Mtmr2 – Phosphatidylinositol-3,5-bisphosphate 3-phosphatase MTMR2, Rattus norvegicus [D3ZA31]

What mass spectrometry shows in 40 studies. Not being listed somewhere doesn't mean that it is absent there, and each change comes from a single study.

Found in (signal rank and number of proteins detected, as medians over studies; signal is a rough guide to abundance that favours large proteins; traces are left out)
• spinal cord — #1200 of 6700 (2 studies, 340 to 2100)
• cerebellar white matter — #1200 of 4900 (1 study)
• cerebellum molecular layer — #1400 of 5100 (1 study)
• oligodendrocyte precursor cells — #1200 of 3400 (1 study)
• cultured neuronal cells — #1800 of 6300 (1 study)
• spermatocytes — #1500 of 4300 (1 study)
• spermatids — #1500 of 4200 (1 study)
• hippocampus — #1800 of 5200 (6 studies, 1200 to 2400)
• nucleus accumbens — #1900 of 5900 (2 studies, 1300 to 2600)
• frontal cortex — #1900 of 5800 (2 studies, 1300 to 2500)
• lung — #2300 of 7600 (2 studies, 2200 to 2400)
• brain — #1700 of 3900 (3 studies, 1100 to 2400)
• medial amygdala — #2100 of 4500 (1 study)
• medial prefrontal cortex — #2300 of 4500 (1 study)
• Sertoli cells — #2300 of 4400 (1 study)
• INS-1E cells — #3600 of 10000 (1 study)
• heart left ventricle — #2200 of 3600 (2 studies, 1900 to 2500)
• kidney — #3100 of 6500 (2 studies, 2700 to 3500)
• glomerulus — #3100 of 6200 (1 study)
• prostate — #2500 of 3900 (1 study)
• neurointermediate lobe of pituitary — #3500 of 7400 (2 studies, 2200 to 4800)
• testis — #3000 of 5600 (1 study)
• left ventricle — #3000 of 5400 (1 study)
• heart — #2800 of 4500 (4 studies, 2400 to 2900)
• cortical neurons — #2900 of 4700 (1 study)
• right ventricle — #3200 of 5300 (1 study)
• right atrium — #3400 of 5700 (1 study)
• left atrium — #3500 of 5600 (1 study)
• kidney tubules — #3600 of 5900 (1 study)
• bone marrow mesenchymal stromal cells — #4000 of 7300 (1 study)
• INS-1 cells — #3400 of 5000 (1 study)
• NR8383 cells — #3800 of 6000 (1 study)
• cardiomyocytes — #3800 of 5500 (1 study)
• primitive heart tube — #4700 of 7100 (1 study)

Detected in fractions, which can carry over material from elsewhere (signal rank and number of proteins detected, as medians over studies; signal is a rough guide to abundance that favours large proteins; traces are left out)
• frontal cortex, synaptosomes — #1400 of 6700 (1 study)

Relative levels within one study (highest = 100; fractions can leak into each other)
• fractions of INS-1E cells: cytoplasm 100, whole 48, membranes 32, nucleus 12

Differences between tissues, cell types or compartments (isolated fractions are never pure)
• cytoplasm vs total lysate [Rattus norvegicus INS-1E cells]: 1.6× higher (n=3)
• membrane fraction vs total lysate [Rattus norvegicus INS-1E cells]: 1.8× lower (n=3)
• nucleus vs total lysate [Rattus norvegicus INS-1E cells]: 4.2× lower (n=3)

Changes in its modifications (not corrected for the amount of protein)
• S49 phosphorylation (D3ZA31): TPA vs untreated [differentiated rat L6 myotubes]: 2.5× lower (n=3)
• S58 phosphorylation (D3ZA31): DNP vs untreated [differentiated rat L6 myotubes]: 3.4× lower (n=4)